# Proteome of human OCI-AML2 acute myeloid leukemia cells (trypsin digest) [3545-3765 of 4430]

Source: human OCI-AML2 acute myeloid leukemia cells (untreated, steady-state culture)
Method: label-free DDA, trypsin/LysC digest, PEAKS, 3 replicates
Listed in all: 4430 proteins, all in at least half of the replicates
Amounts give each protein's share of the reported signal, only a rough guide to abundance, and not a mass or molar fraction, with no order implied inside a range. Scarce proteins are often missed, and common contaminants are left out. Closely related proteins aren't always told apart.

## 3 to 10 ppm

AAMDC
ABCB8
ABHD11
ACTB
AIRIM
AKAP13
ALKBH4
APOBEC3C
APOL2
ARAF
ARHGEF7
ARK2N
ARL1
ARL11
ARL8A
ATP6V0A2
BAG3
BAP1
BNIP2
BRAP
BRCC3
BST2
C12orf57
C16orf54
CAMSAP1
CASP4
CBX4
CC2D1A
CCDC137
CCS
CDC20
CDC34
CDCA8
CDK4
CDK5RAP1
CEBPE
CENPH
CENPU
CHCHD1
CHRAC1
CLEC5A
CNTRL
COA4
COG6
COMMD10
COPS7A
CPNE2
CREBBP
CRELD2
CXCR4
DEGS1
DNAJA3
DNAJC1
DNAJC30
DPCD
DYNLL2
EIF2B4
ELP6
EMC6
EPB41
EPHB3
ERCC1
FAM20B
FAM76B
FCHO1
FLNB
FLT3
FNBP4
FNDC3B
GALNS
GATD1
GBA1
GET4
GFM2
GGPS1
GOLGA7
GSDME
GSKIP
GTF2A1
GTF2H1
HAUS3
HIDE1
HMGN3
HSP90AB3P
ISG20L2
ITPK1
JMJD1C
KDM4C
KEAP1
LGALS8
LRIF1
LSM5
MANBA
MARS2
MBD4
MCRS1
MED25
MED6
MFN2
MICALL1
MID1IP1
MLF2
MOSPD2
MPLKIP
MRPL20
MRPL35
MRPL48
MT-ND1
MTHFSD
MTNAP1
MVB12B
MVP
MYEF2
NAA16
NDUFB7
NFATC2
NFKB2
NUDT12
NUDT18
NXN
OXNAD1
PAK1
PANK4
PAPOLG
PARP14
PCGF6
PDLIM5
PDLIM7
PHACTR2
PHF2
PHKA2
PI4KA
POGLUT3
POLA2
POLE4
POLR2F
PPIL2
PPOX
PPP6R2
PRPF18
PTPN23
PTPRJ
RAB11FIP1
RAB5IF
RABGAP1
RALGAPB
RANBP10
RBM15B
RBM7
RECQL4
RER1
RFWD3
RIPK1
RNF169
RRAGA
RSL24D1
RXRB
SAMD9
SCFD2
SFXN4
SIGMAR1
SIKE1
SLC19A1
SLC25A15
SLC37A4
SLC39A6
SLC39A9
SLK
SMPD4
SPEN
SRCAP
SRFBP1
SSU72
STK38
SUDS3
SUMO3
SVIL
TAF12
TBC1D2B
TBP
TBPL1
TDRD3
TFAP4
TFDP1
TLE5
TMEM167A
TMEM65
TMEM87A
TMT1A
TNFAIP3
TPMT
TRAPPC4
TRAPPC6B
TRAPPC9
TRERF1
TRIP12
TSC22D4
TSEN54
TTC27
TUBE1
TUT4
UBE2J1
UBE2S
UBE3C
UNC119B
USF2
UVRAG
UXS1
VIRMA
WARS2
WDR4
WDR91
YEATS2
YTHDC2
ZBTB24
ZDHHC3
ZMIZ1
ZNF148
ZNF281
ZNF579
ZNF687